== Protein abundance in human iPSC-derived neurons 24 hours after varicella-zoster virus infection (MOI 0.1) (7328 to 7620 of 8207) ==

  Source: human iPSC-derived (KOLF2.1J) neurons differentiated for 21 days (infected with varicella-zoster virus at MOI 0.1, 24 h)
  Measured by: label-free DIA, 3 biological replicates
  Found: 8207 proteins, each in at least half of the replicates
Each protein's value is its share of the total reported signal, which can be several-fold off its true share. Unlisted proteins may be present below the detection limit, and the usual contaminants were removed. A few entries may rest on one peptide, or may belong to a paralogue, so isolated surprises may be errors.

rank	gene	accession	description	organism	abundance (ppm)	seen in
7328	SNRNP35	Q16560	U11/U12 small nuclear ribonucleoprotein 35 kDa protein	Homo sapiens	2	3/3
7329	RIF1	Q5UIP0	Telomere-associated protein RIF1	Homo sapiens	2	3/3
7330	PCDHB10	Q9UN67	Protocadherin beta-10	Homo sapiens	2	2/3
7331	TFDP1/TFDP2	Q14186	Transcription factor Dp-1	Homo sapiens	2	3/3
7332	ABCG4	Q9H172	ATP-binding cassette sub-family G member 4	Homo sapiens	2	3/3
7333	HTATIP2	Q9BUP3	Protein HTATIP2	Homo sapiens	2	2/3
7334	BAIAP3	O94812	BAI1-associated protein 3	Homo sapiens	2	3/3
7335	PUSL1	Q8N0Z8	tRNA pseudouridine synthase-like 1	Homo sapiens	2	2/3
7336	RNF167	Q9H6Y7	E3 ubiquitin-protein ligase RNF167	Homo sapiens	2	3/3
7337	TMEM161A	Q9NX61	Transmembrane protein 161A	Homo sapiens	2	3/3
7338	SALL2/SALL3/SALL1	Q9Y467	Sal-like protein 2	Homo sapiens	2	3/3
7339	ZNF608	Q9ULD9	Zinc finger protein 608	Homo sapiens	2	3/3
7340	VPS37B	Q9H9H4	Vacuolar protein sorting-associated protein 37B	Homo sapiens	2	3/3
7341	PNCK	Q6P2M8	Calcium/calmodulin-dependent protein kinase type 1B	Homo sapiens	2	3/3
7342	INO80	Q9ULG1	Chromatin-remodeling ATPase INO80	Homo sapiens	2	3/3
7343	TAF5	Q15542	Transcription initiation factor TFIID subunit 5	Homo sapiens	2	3/3
7344	GRAMD1B	Q3KR37	Protein Aster-B	Homo sapiens	2	3/3
7345	APPBP2	Q92624	Amyloid protein-binding protein 2	Homo sapiens	2	3/3
7346	ARHGAP26	Q9UNA1	Rho GTPase-activating protein 26	Homo sapiens	2	3/3
7347	MFSD14A	Q96MC6	Hippocampus abundant transcript 1 protein	Homo sapiens	2	3/3
7348	PPP2R3A/PPP2R3B	Q06190	Serine/threonine-protein phosphatase 2A regulatory subunit B'' subunit alpha	Homo sapiens	2	3/3
7349	ANKRD13C	Q8N6S4	Ankyrin repeat domain-containing protein 13C	Homo sapiens	2	2/3
7350	SENP6	Q9GZR1	Sentrin-specific protease 6	Homo sapiens	2	3/3
7351	FBXO31	Q5XUX0	F-box only protein 31	Homo sapiens	2	3/3
7352	SH3D19	Q5HYK7	SH3 domain-containing protein 19	Homo sapiens	2	3/3
7353	Q6ZSR9	Q6ZSR9	Uncharacterized protein FLJ45252	Homo sapiens	2	3/3
7354	NGDN	Q8NEJ9	Neuroguidin	Homo sapiens	2	3/3
7355	PYROXD1	Q8WU10	Pyridine nucleotide-disulfide oxidoreductase domain-containing protein 1	Homo sapiens	2	3/3
7356	ORMDL2	Q53FV1	ORM1-like protein 2	Homo sapiens	2	3/3
7357	NAF1	Q96HR8	H/ACA ribonucleoprotein complex non-core subunit NAF1	Homo sapiens	2	3/3
7358	SLC29A4	Q7RTT9	Equilibrative nucleoside transporter 4	Homo sapiens	2	3/3
7359	PCDHAC2	Q9Y5I4	Protocadherin alpha-C2	Homo sapiens	2	3/3
7360	ATG14	Q6ZNE5	Beclin 1-associated autophagy-related key regulator	Homo sapiens	2	3/3
7361	RIOK2	Q9BVS4	Serine/threonine-protein kinase RIO2	Homo sapiens	2	3/3
7362	BRD2	P25440	Bromodomain-containing protein 2	Homo sapiens	2	3/3
7363	PCNT	O95613	Pericentrin	Homo sapiens	2	3/3
7364	ZFP62	Q8NB50	Zinc finger protein 62 homolog	Homo sapiens	2	3/3
7365	ELP6	Q0PNE2	Elongator complex protein 6	Homo sapiens	2	2/3
7366	MGAT4A	Q9UM21	Alpha-1,3-mannosyl-glycoprotein 4-beta-N-acetylglucosaminyltransferase A	Homo sapiens	2	3/3
7367	TMUB2	Q71RG4	Transmembrane and ubiquitin-like domain-containing protein 2	Homo sapiens	2	2/3
7368	GRIN3A	Q8TCU5	Glutamate receptor ionotropic, NMDA 3A	Homo sapiens	2	2/3
7369	CENPC	Q03188	Centromere protein C	Homo sapiens	2	3/3
7370	ACE	P12821	Angiotensin-converting enzyme	Homo sapiens	1.9	3/3
7371	NCOA1	Q15788	Nuclear receptor coactivator 1	Homo sapiens	1.9	3/3
7372	HDAC11	Q96DB2	Histone deacetylase 11	Homo sapiens	1.9	2/3
7373	RGS18	Q9NS28	Regulator of G-protein signaling 18	Homo sapiens	1.9	2/3
7374	JPH3	Q8WXH2	Junctophilin-3	Homo sapiens	1.9	3/3
7375	HACL1	Q9UJ83	2-hydroxyacyl-CoA lyase 1	Homo sapiens	1.9	3/3
7376	SNX16	P57768	Sorting nexin-16	Homo sapiens	1.9	3/3
7377	GJC1	P36383	Gap junction gamma-1 protein	Homo sapiens	1.9	3/3
7378	IFT57	Q9NWB7	Intraflagellar transport protein 57 homolog	Homo sapiens	1.9	3/3
7379	ZNF592	Q92610	Zinc finger protein 592	Homo sapiens	1.9	3/3
7380	LZTS3	O60299	Leucine zipper putative tumor suppressor 3	Homo sapiens	1.9	3/3
7381	NPRL2	Q8WTW4	GATOR1 complex protein NPRL2	Homo sapiens	1.9	3/3
7382	TSTD2	Q5T7W7	Thiosulfate sulfurtransferase/rhodanese-like domain-containing protein 2	Homo sapiens	1.9	2/3
7383	CEP120	Q8N960	Centrosomal protein of 120 kDa	Homo sapiens	1.9	3/3
7384	SEMA3A	Q14563	Semaphorin-3A	Homo sapiens	1.9	2/3
7385	ZWILCH	Q9H900	Protein zwilch homolog	Homo sapiens	1.9	3/3
7386	HAGHL	Q6PII5	Hydroxyacylglutathione hydrolase-like protein	Homo sapiens	1.9	3/3
7387	SLC29A3	Q9BZD2	Equilibrative nucleoside transporter 3	Homo sapiens	1.9	3/3
7388	ZNHIT2	Q9UHR6	Zinc finger HIT domain-containing protein 2	Homo sapiens	1.9	3/3
7389	ZBED5	Q49AG3	Zinc finger BED domain-containing protein 5	Homo sapiens	1.9	3/3
7390	PKIA	P61925	cAMP-dependent protein kinase inhibitor alpha	Homo sapiens	1.9	2/3
7391	ZC3H8	Q8N5P1	Zinc finger CCCH domain-containing protein 8	Homo sapiens	1.9	3/3
7392	GPRC5C	Q9NQ84	G-protein coupled receptor family C group 5 member C	Homo sapiens	1.9	3/3
7393	KDM6A	O15550	Lysine-specific demethylase 6A	Homo sapiens	1.9	3/3
7394	GTF2IRD1	Q9UHL9	General transcription factor II-I repeat domain-containing protein 1	Homo sapiens	1.9	3/3
7395	KNTC1	P50748	Kinetochore-associated protein 1	Homo sapiens	1.9	2/3
7396	FABP7	O15540	Fatty acid-binding protein, brain	Homo sapiens	1.9	3/3
7397	ELMOD1	Q8N336	ELMO domain-containing protein 1	Homo sapiens	1.9	3/3
7398	USP54	Q70EL1	Ubiquitin carboxyl-terminal hydrolase 54	Homo sapiens	1.9	3/3
7399	ZNF8	P17098	Zinc finger protein 8	Homo sapiens	1.9	3/3
7400	RPP14	O95059	Ribonuclease P protein subunit p14	Homo sapiens	1.9	3/3
7401	WRN	Q14191	Bifunctional 3'-5' exonuclease/ATP-dependent helicase WRN	Homo sapiens	1.9	3/3
7402	DDX59	Q5T1V6	Probable ATP-dependent RNA helicase DDX59	Homo sapiens	1.9	3/3
7403	NPTXR	O95502	Neuronal pentraxin receptor	Homo sapiens	1.9	3/3
7404	HGH1	Q9BTY7	Protein HGH1 homolog	Homo sapiens	1.9	2/3
7405	RENBP	P51606	N-acylglucosamine 2-epimerase	Homo sapiens	1.9	3/3
7406	DDX55	Q8NHQ9	ATP-dependent RNA helicase DDX55	Homo sapiens	1.9	2/3
7407	NDST3	O95803	Bifunctional heparan sulfate N-deacetylase/N-sulfotransferase 3	Homo sapiens	1.9	2/3
7408	CBX4	O00257	E3 SUMO-protein ligase CBX4	Homo sapiens	1.9	2/3
7409	ARID4B/ARID4A	Q4LE39	AT-rich interactive domain-containing protein 4B	Homo sapiens	1.9	3/3
7410	MKLN1	Q9UL63	Muskelin	Homo sapiens	1.9	3/3
7411	CNIH2	Q6PI25	Protein cornichon homolog 2	Homo sapiens	1.9	3/3
7412	SLC38A10	Q9HBR0	Solute carrier family 38 member 10	Homo sapiens	1.8	3/3
7413	BTRC	Q9Y297	F-box/WD repeat-containing protein 1A	Homo sapiens	1.8	3/3
7414	PRKD1	Q15139	Serine/threonine-protein kinase D1	Homo sapiens	1.8	3/3
7415	ONECUT1	Q9UBC0	Hepatocyte nuclear factor 6	Homo sapiens	1.8	3/3
7416	MCC	P23508	Colorectal mutant cancer protein	Homo sapiens	1.8	3/3
7417	C1orf52	Q8N6N3	UPF0690 protein C1orf52	Homo sapiens	1.8	3/3
7418	GDF11	O95390	Growth/differentiation factor 11	Homo sapiens	1.8	3/3
7419	NLRC3	Q7RTR2	NLR family CARD domain-containing protein 3	Homo sapiens	1.8	3/3
7420	MEX3C	Q5U5Q3	RNA-binding E3 ubiquitin-protein ligase MEX3C	Homo sapiens	1.8	3/3
7421	SLC17A7	Q9P2U7	Vesicular glutamate transporter 1	Homo sapiens	1.8	2/3
7422	TSPAN5	P62079	Tetraspanin-5	Homo sapiens	1.8	3/3
7423	TRIM37	O94972	E3 ubiquitin-protein ligase TRIM37	Homo sapiens	1.8	3/3
7424	IFNAR1	P17181	Interferon alpha/beta receptor 1	Homo sapiens	1.8	3/3
7425	ST3GAL2	Q16842	CMP-N-acetylneuraminate-beta-galactosamide-alpha-2,3-sialyltransferase 2	Homo sapiens	1.8	3/3
7426	FAM110A	Q9BQ89	Protein FAM110A	Homo sapiens	1.8	3/3
7427	ABCC5	O15440	ATP-binding cassette sub-family C member 5	Homo sapiens	1.8	2/3
7428	USP42	Q9H9J4	Ubiquitin carboxyl-terminal hydrolase 42	Homo sapiens	1.8	3/3
7429	RBMX2	Q9Y388	RNA-binding motif protein, X-linked 2	Homo sapiens	1.8	2/3
7430	USP6NL	Q92738	USP6 N-terminal-like protein	Homo sapiens	1.8	3/3
7431	CDH18	Q13634	Cadherin-18	Homo sapiens	1.8	3/3
7432	STRADB	Q9C0K7	STE20-related kinase adapter protein beta	Homo sapiens	1.8	3/3
7433	FAM241A	Q8N8J7	Uncharacterized protein FAM241A	Homo sapiens	1.8	3/3
7434	IFT88	Q13099	Intraflagellar transport protein 88 homolog	Homo sapiens	1.8	3/3
7435	IKBKB	O14920	Inhibitor of nuclear factor kappa-B kinase subunit beta	Homo sapiens	1.8	3/3
7436	ADNP2	Q6IQ32	Activity-dependent neuroprotector homeobox protein 2	Homo sapiens	1.8	3/3
7437	TNR	Q92752	Tenascin-R	Homo sapiens	1.8	3/3
7438	IL1RAP	Q9NPH3	Interleukin-1 receptor accessory protein	Homo sapiens	1.8	2/3
7439	ST3GAL3	Q11203	CMP-N-acetylneuraminate-beta-1,4-galactoside alpha-2,3-sialyltransferase	Homo sapiens	1.8	3/3
7440	CEP131	Q9UPN4	Centrosomal protein of 131 kDa	Homo sapiens	1.8	3/3
7441	ZCCHC12	Q6PEW1	Zinc finger CCHC domain-containing protein 12	Homo sapiens	1.8	3/3
7442	C1GALT1C1	Q96EU7	C1GALT1-specific chaperone 1	Homo sapiens	1.8	3/3
7443	DCAF6	Q58WW2	DDB1- and CUL4-associated factor 6	Homo sapiens	1.8	2/3
7444	MEGF9	Q9H1U4	Multiple epidermal growth factor-like domains protein 9	Homo sapiens	1.8	3/3
7445	TRGC2/TRGC1	P03986	T cell receptor gamma constant 2	Homo sapiens	1.8	2/3
7446	DALRD3	Q5D0E6	DALR anticodon-binding domain-containing protein 3	Homo sapiens	1.8	3/3
7447	FAM219A	Q8IW50	Protein FAM219A	Homo sapiens	1.8	3/3
7448	KCNQ3	O43525	Potassium voltage-gated channel subfamily KQT member 3	Homo sapiens	1.8	3/3
7449	TMEM39B	Q9GZU3	Transmembrane protein 39B	Homo sapiens	1.8	3/3
7450	POLR1H	Q9P1U0	DNA-directed RNA polymerase I subunit RPA12	Homo sapiens	1.8	3/3
7451	IGFBP2	P18065	Insulin-like growth factor-binding protein 2	Homo sapiens	1.8	3/3
7452	PNMA2	Q9UL42	Paraneoplastic antigen Ma2	Homo sapiens	1.8	3/3
7453	PRIM2	P49643	DNA primase large subunit	Homo sapiens	1.7	3/3
7454	NCAPG	Q9BPX3	Condensin complex subunit 3	Homo sapiens	1.7	2/3
7455	CEP43	O95684	Centrosomal protein 43	Homo sapiens	1.7	2/3
7456	KLHL29	Q96CT2	Kelch-like protein 29	Homo sapiens	1.7	3/3
7457	GPR180	Q86V85	Integral membrane protein GPR180	Homo sapiens	1.7	3/3
7458	EXT1	Q16394	Exostosin-1	Homo sapiens	1.7	2/3
7459	TNFRSF1A	P19438	Tumor necrosis factor receptor superfamily member 1A	Homo sapiens	1.7	2/3
7460	PHLPP2	Q6ZVD8	PH domain leucine-rich repeat-containing protein phosphatase 2	Homo sapiens	1.7	3/3
7461	TCTN3	Q6NUS6	Tectonic-3	Homo sapiens	1.7	3/3
7462	TTC17	Q96AE7	Tetratricopeptide repeat protein 17	Homo sapiens	1.7	3/3
7463	WDHD1	O75717	WD repeat and HMG-box DNA-binding protein 1	Homo sapiens	1.7	2/3
7464	COX7B	P24311	Cytochrome c oxidase subunit 7B, mitochondrial	Homo sapiens	1.7	3/3
7465	PAQR7	Q86WK9	Membrane progestin receptor alpha	Homo sapiens	1.7	3/3
7466	TNC	P24821	Tenascin	Homo sapiens	1.7	2/3
7467	CCNC	P24863	Cyclin-C	Homo sapiens	1.7	3/3
7468	ZNF451	Q9Y4E5	E3 SUMO-protein ligase ZNF451	Homo sapiens	1.7	3/3
7469	SDC2	P34741	Syndecan-2	Homo sapiens	1.7	3/3
7470	PHYH	O14832	Phytanoyl-CoA dioxygenase, peroxisomal	Homo sapiens	1.7	3/3
7471	AGBL5	Q8NDL9	Cytosolic carboxypeptidase-like protein 5	Homo sapiens	1.7	3/3
7472	CNGA3	Q16281	Cyclic nucleotide-gated channel alpha-3	Homo sapiens	1.7	3/3
7473	CDK5R2	Q13319	Cyclin-dependent kinase 5 activator 2	Homo sapiens	1.7	3/3
7474	UNKL	Q9H9P5	Putative E3 ubiquitin-protein ligase UNKL	Homo sapiens	1.7	3/3
7475	ANXA1	P04083	Annexin A1	Homo sapiens	1.7	3/3
7476	ING3	Q9NXR8	Inhibitor of growth protein 3	Homo sapiens	1.7	3/3
7477	ATF6B	Q99941	Cyclic AMP-dependent transcription factor ATF-6 beta	Homo sapiens	1.7	3/3
7478	PPL	O60437	Periplakin	Homo sapiens	1.7	3/3
7479	DOK6	Q6PKX4	Docking protein 6	Homo sapiens	1.7	2/3
7480	TADA1	Q96BN2	Transcriptional adapter 1	Homo sapiens	1.7	3/3
7481	ZKSCAN3/ZNF311/ZKSCAN4	Q9BRR0	Zinc finger protein with KRAB and SCAN domains 3	Homo sapiens	1.7	3/3
7482	NUDT18	Q6ZVK8	8-oxo-dGDP phosphatase NUDT18	Homo sapiens	1.7	3/3
7483	CMTR2	Q8IYT2	Cap-specific mRNA (nucleoside-2'-O-)-methyltransferase 2	Homo sapiens	1.7	3/3
7484	TMEM101	Q96IK0	Transmembrane protein 101	Homo sapiens	1.7	2/3
7485	SREK1IP1	Q8N9Q2	Protein SREK1IP1	Homo sapiens	1.7	3/3
7486	METTL18	O95568	Histidine protein methyltransferase 1 homolog	Homo sapiens	1.7	2/3
7487	ZNF143	P52747	Zinc finger protein 143	Homo sapiens	1.7	3/3
7488	ALKBH2	Q6NS38	DNA oxidative demethylase ALKBH2	Homo sapiens	1.7	2/3
7489	GFER	P55789	FAD-linked sulfhydryl oxidase ALR	Homo sapiens	1.7	3/3
7490	TUBGCP6	Q96RT7	Gamma-tubulin complex component 6	Homo sapiens	1.7	2/3
7491	ZNF644	Q9H582	Zinc finger protein 644	Homo sapiens	1.7	3/3
7492	ZNF250	P15622	Zinc finger protein 250	Homo sapiens	1.7	3/3
7493	RGS19	P49795	Regulator of G-protein signaling 19	Homo sapiens	1.7	2/3
7494	PPCDC	Q96CD2	Phosphopantothenoylcysteine decarboxylase	Homo sapiens	1.7	2/3
7495	COL1A2	P08123	Collagen alpha-2(I) chain	Homo sapiens	1.7	2/3
7496	RBIS	Q8N0T1	Ribosomal biogenesis factor	Homo sapiens	1.7	3/3
7497	DNAJB9	Q9UBS3	DnaJ homolog subfamily B member 9	Homo sapiens	1.7	3/3
7498	RNF145	Q96MT1	RING finger protein 145	Homo sapiens	1.7	3/3
7499	NEK4	P51957	Serine/threonine-protein kinase Nek4	Homo sapiens	1.7	3/3
7500	PDCD7	Q8N8D1	Programmed cell death protein 7	Homo sapiens	1.7	3/3
7501	ZNF384	Q8TF68	Zinc finger protein 384	Homo sapiens	1.7	3/3
7502	SLC30A10	Q6XR72	Calcium/manganese antiporter SLC30A10	Homo sapiens	1.7	2/3
7503	ORAI2	Q96SN7	Protein orai-2	Homo sapiens	1.6	2/3
7504	DIPK2A	Q8NDZ4	Divergent protein kinase domain 2A	Homo sapiens	1.6	3/3
7505	COL4A2	P08572	Collagen alpha-2(IV) chain	Homo sapiens	1.6	3/3
7506	EPHA7	Q15375	Ephrin type-A receptor 7	Homo sapiens	1.6	3/3
7507	FGF18	O76093	Fibroblast growth factor 18	Homo sapiens	1.6	3/3
7508	KLHL36	Q8N4N3	Kelch-like protein 36	Homo sapiens	1.6	3/3
7509	FAM135A	Q9P2D6	Protein FAM135A	Homo sapiens	1.6	2/3
7510	NDST2	P52849	Bifunctional heparan sulfate N-deacetylase/N-sulfotransferase 2	Homo sapiens	1.6	3/3
7511	FGFBP3	Q8TAT2	Fibroblast growth factor-binding protein 3	Homo sapiens	1.6	3/3
7512	TMEM53	Q6P2H8	Transmembrane protein 53	Homo sapiens	1.6	2/3
7513	STAT6	P42226	Signal transducer and activator of transcription 6	Homo sapiens	1.6	3/3
7514	MTHFSD	Q2M296	Methenyltetrahydrofolate synthase domain-containing protein	Homo sapiens	1.6	3/3
7515	MED11	Q9P086	Mediator of RNA polymerase II transcription subunit 11	Homo sapiens	1.6	3/3
7516	A4GALT	Q9NPC4	Lactosylceramide 4-alpha-galactosyltransferase	Homo sapiens	1.6	2/3
7517	ZNF771	Q7L3S4	Zinc finger protein 771	Homo sapiens	1.6	3/3
7518	KIFC3	Q9BVG8	Kinesin-like protein KIFC3	Homo sapiens	1.6	3/3
7519	DNAL1	Q4LDG9	Dynein axonemal light chain 1	Homo sapiens	1.6	3/3
7520	AP5S1	Q9NUS5	AP-5 complex subunit sigma-1	Homo sapiens	1.6	3/3
7521	NOL8	Q76FK4	Nucleolar protein 8	Homo sapiens	1.6	3/3
7522	KIFC2	Q96AC6	Kinesin-like protein KIFC2	Homo sapiens	1.6	3/3
7523	WIPF3	A6NGB9	WAS/WASL-interacting protein family member 3	Homo sapiens	1.6	3/3
7524	CASKIN2	Q8WXE0	Caskin-2	Homo sapiens	1.6	2/3
7525	EYA1	Q99502	Protein phosphatase EYA1	Homo sapiens	1.6	2/3
7526	SORL1	Q92673	Sortilin-related receptor	Homo sapiens	1.6	3/3
7527	CEP85	Q6P2H3	Centrosomal protein of 85 kDa	Homo sapiens	1.6	2/3
7528	IFI27L2	Q9H2X8	Interferon alpha-inducible protein 27-like protein 2	Homo sapiens	1.6	3/3
7529	ZFP37	Q9Y6Q3	Zinc finger protein 37 homolog	Homo sapiens	1.6	3/3
7530	CACTIN	Q8WUQ7	Splicing factor Cactin	Homo sapiens	1.6	3/3
7531	KCNIP1	Q9NZI2	A-type potassium channel modulatory protein KCNIP1	Homo sapiens	1.6	3/3
7532	PLPPR5	Q32ZL2	Phospholipid phosphatase-related protein type 5	Homo sapiens	1.6	2/3
7533	AKAP5	P24588	A-kinase anchor protein 5	Homo sapiens	1.6	3/3
7534	SEMA5B	Q9P283	Semaphorin-5B	Homo sapiens	1.6	3/3
7535	ZSCAN18	Q8TBC5	Zinc finger and SCAN domain-containing protein 18	Homo sapiens	1.6	3/3
7536	CDC42EP2	O14613	Cdc42 effector protein 2	Homo sapiens	1.6	3/3
7537	SHISA7	A6NL88	Protein shisa-7	Homo sapiens	1.6	3/3
7538	PAAT	Q9H8K7	ATPase PAAT	Homo sapiens	1.6	3/3
7539	SDCCAG8	Q86SQ7	Serologically defined colon cancer antigen 8	Homo sapiens	1.6	3/3
7540	ZNF574	Q6ZN55	Zinc finger protein 574	Homo sapiens	1.6	3/3
7541	MCRS1	Q96EZ8	Microspherule protein 1	Homo sapiens	1.6	3/3
7542	KIF18A	Q8NI77	Kinesin-like protein KIF18A	Homo sapiens	1.6	2/3
7543	CIBAR1	A1XBS5	CBY1-interacting BAR domain-containing protein 1	Homo sapiens	1.6	3/3
7544	STXBP4	Q6ZWJ1	Syntaxin-binding protein 4	Homo sapiens	1.6	2/3
7545	C1QL1	O75973	C1q-related factor	Homo sapiens	1.6	3/3
7546	LRRC8B	Q6P9F7	Volume-regulated anion channel subunit LRRC8B	Homo sapiens	1.6	3/3
7547	KIAA1958	Q8N8K9	Uncharacterized protein KIAA1958	Homo sapiens	1.6	3/3
7548	PABPC5	Q96DU9	Polyadenylate-binding protein 5	Homo sapiens	1.6	2/3
7549	SLC31A1	O15431	High affinity copper uptake protein 1	Homo sapiens	1.6	2/3
7550	MSL2	Q9HCI7	E3 ubiquitin-protein ligase MSL2	Homo sapiens	1.6	3/3
7551	ARSD	P51689	Arylsulfatase D	Homo sapiens	1.6	3/3
7552	CSMD2	Q7Z408	CUB and sushi domain-containing protein 2	Homo sapiens	1.6	3/3
7553	MTRF1	O75570	Peptide chain release factor 1, mitochondrial	Homo sapiens	1.5	2/3
7554	NBEAL1	Q6ZS30	Neurobeachin-like protein 1	Homo sapiens	1.5	3/3
7555	SPTB	P11277	Spectrin beta chain, erythrocytic	Homo sapiens	1.5	3/3
7556	PXMP4	Q9Y6I8	Peroxisomal membrane protein 4	Homo sapiens	1.5	3/3
7557	BCL2	P10415	Apoptosis regulator Bcl-2	Homo sapiens	1.5	3/3
7558	DNAJC14	Q6Y2X3	DnaJ homolog subfamily C member 14	Homo sapiens	1.5	3/3
7559	TRAM1L1	Q8N609	Translocating chain-associated membrane protein 1-like 1	Homo sapiens	1.5	2/3
7560	SPINDOC	Q9BUA3	Spindlin interactor and repressor of chromatin-binding protein	Homo sapiens	1.5	3/3
7561	ANKRD49	Q8WVL7	Ankyrin repeat domain-containing protein 49	Homo sapiens	1.5	3/3
7562	LIMD1	Q9UGP4	LIM domain-containing protein 1	Homo sapiens	1.5	3/3
7563	SGCB	Q16585	Beta-sarcoglycan	Homo sapiens	1.5	3/3
7564	BRF2	Q9HAW0	Transcription factor IIIB 50 kDa subunit	Homo sapiens	1.5	3/3
7565	BBS4	Q96RK4	BBSome complex member BBS4	Homo sapiens	1.5	3/3
7566	AFM	P43652	Afamin	Homo sapiens	1.5	3/3
7567	GPLD1	P80108	Phosphatidylinositol-glycan-specific phospholipase D	Homo sapiens	1.5	3/3
7568	SSBP4	Q9BWG4	Single-stranded DNA-binding protein 4	Homo sapiens	1.5	2/3
7569	ODF2	Q5BJF6	Outer dense fiber protein 2	Homo sapiens	1.5	2/3
7570	ZNF141/ZNF256/ZNF773/…	Q15928	Zinc finger protein 141	Homo sapiens	1.5	3/3
7571	ZNF195	O14628	Zinc finger protein 195	Homo sapiens	1.5	3/3
7572	GON4L/YY1AP1	Q3T8J9	GON-4-like protein	Homo sapiens	1.5	3/3
7573	IRF2BP2	Q7Z5L9	Interferon regulatory factor 2-binding protein 2	Homo sapiens	1.5	3/3
7574	SFMBT2	Q5VUG0	Scm-like with four MBT domains protein 2	Homo sapiens	1.5	3/3
7575	KCTD13	Q8WZ19	BTB/POZ domain-containing adapter for CUL3-mediated RhoA degradation protein 1	Homo sapiens	1.5	3/3
7576	TMEM100	Q9NV29	Transmembrane protein 100	Homo sapiens	1.5	3/3
7577	TESK1	Q15569	Dual specificity testis-specific protein kinase 1	Homo sapiens	1.5	3/3
7578	CNTN6	Q9UQ52	Contactin-6	Homo sapiens	1.5	3/3
7579	SOCS2	O14508	Suppressor of cytokine signaling 2	Homo sapiens	1.5	3/3
7580	MED4	Q9NPJ6	Mediator of RNA polymerase II transcription subunit 4	Homo sapiens	1.5	2/3
7581	MAF1	Q9H063	Repressor of RNA polymerase III transcription MAF1 homolog	Homo sapiens	1.5	3/3
7582	RRP36	Q96EU6	Ribosomal RNA processing protein 36 homolog	Homo sapiens	1.5	3/3
7583	FAIM2	Q9BWQ8	Protein lifeguard 2	Homo sapiens	1.5	3/3
7584	RWDD2A	Q9UIY3	RWD domain-containing protein 2A	Homo sapiens	1.5	3/3
7585	RLF	Q13129	Zinc finger protein Rlf	Homo sapiens	1.5	3/3
7586	CIT	O14578	Citron Rho-interacting kinase	Homo sapiens	1.5	2/3
7587	LOXL1	Q08397	Lysyl oxidase homolog 1	Homo sapiens	1.5	2/3
7588	MAVS	Q7Z434	Mitochondrial antiviral-signaling protein	Homo sapiens	1.5	3/3
7589	CACNA1A	O00555	Voltage-dependent P/Q-type calcium channel subunit alpha-1A	Homo sapiens	1.5	3/3
7590	PPP2R3C	Q969Q6	Serine/threonine-protein phosphatase 2A regulatory subunit B'' subunit gamma	Homo sapiens	1.5	3/3
7591	ZNF865	P0CJ78	Zinc finger protein 865	Homo sapiens	1.5	3/3
7592	NTAN1	Q96AB6	Protein N-terminal asparagine amidohydrolase	Homo sapiens	1.5	3/3
7593	ANKRD34A	Q69YU3	Ankyrin repeat domain-containing protein 34A	Homo sapiens	1.5	3/3
7594	KCNIP4	Q6PIL6	Kv channel-interacting protein 4	Homo sapiens	1.5	3/3
7595	SP3	Q02447	Transcription factor Sp3	Homo sapiens	1.5	3/3
7596	PASK	Q96RG2	PAS domain-containing serine/threonine-protein kinase	Homo sapiens	1.5	3/3
7597	MED13	Q9UHV7	Mediator of RNA polymerase II transcription subunit 13	Homo sapiens	1.5	3/3
7598	TBX3	O15119	T-box transcription factor TBX3	Homo sapiens	1.5	3/3
7599	TENM1	Q9UKZ4	Teneurin-1	Homo sapiens	1.5	2/3
7600	DCAF10	Q5QP82	DDB1- and CUL4-associated factor 10	Homo sapiens	1.5	3/3
7601	MLLT3	P42568	Protein AF-9	Homo sapiens	1.5	3/3
7602	EPB41L4B	Q9H329	Band 4.1-like protein 4B	Homo sapiens	1.5	3/3
7603	CDK18	Q07002	Cyclin-dependent kinase 18	Homo sapiens	1.5	2/3
7604	PIGN	O95427	GPI ethanolamine phosphate transferase 1	Homo sapiens	1.5	3/3
7605	LMO4	P61968	LIM domain transcription factor LMO4	Homo sapiens	1.5	3/3
7606	TET3	O43151	Methylcytosine dioxygenase TET3	Homo sapiens	1.5	3/3
7607	DYNC2I2	Q96EX3	Cytoplasmic dynein 2 intermediate chain 2	Homo sapiens	1.5	2/3
7608	FARP2	O94887	FERM, ARHGEF and pleckstrin domain-containing protein 2	Homo sapiens	1.5	3/3
7609	BLOC1S6	Q9UL45	Biogenesis of lysosome-related organelles complex 1 subunit 6	Homo sapiens	1.5	3/3
7610	MFSD9	Q8NBP5	Major facilitator superfamily domain-containing protein 9	Homo sapiens	1.5	3/3
7611	FOXRED2	Q8IWF2	FAD-dependent oxidoreductase domain-containing protein 2	Homo sapiens	1.5	3/3
7612	LIN7B	Q9HAP6	Protein lin-7 homolog B	Homo sapiens	1.4	3/3
7613	MTF2	Q9Y483	Metal-response element-binding transcription factor 2	Homo sapiens	1.4	3/3
7614	CNST	Q6PJW8	Consortin	Homo sapiens	1.4	3/3
7615	ZDBF2	Q9HCK1	DBF4-type zinc finger-containing protein 2	Homo sapiens	1.4	3/3
7616	L3MBTL2	Q969R5	Lethal(3)malignant brain tumor-like protein 2	Homo sapiens	1.4	3/3
7617	TMEM168	Q9H0V1	Transmembrane protein 168	Homo sapiens	1.4	2/3
7618	FST	P19883	Follistatin	Homo sapiens	1.4	3/3
7619	UBE2S	Q16763	Ubiquitin-conjugating enzyme E2 S	Homo sapiens	1.4	2/3
7620	BALF5	P03198	DNA polymerase catalytic subunit	Epstein-Barr virus	1.4	2/3